**Salmo salar GSTA (Glutathione S-transferase A)**

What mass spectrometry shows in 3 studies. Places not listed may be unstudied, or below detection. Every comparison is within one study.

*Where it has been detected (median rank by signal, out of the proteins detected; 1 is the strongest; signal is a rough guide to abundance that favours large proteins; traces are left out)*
- telencephalon	#40 of 9700 (1 study)
- optic tectum	#130 of 9400 (1 study)
- medulla oblongata	#160 of 9100 (1 study)
- cerebellum	#270 of 9300 (1 study)
- pituitary gland	#370 of 9400 (1 study)
- blood serum	#210 of 440 (1 study)
- skin mucus	#470 of 860 (1 study)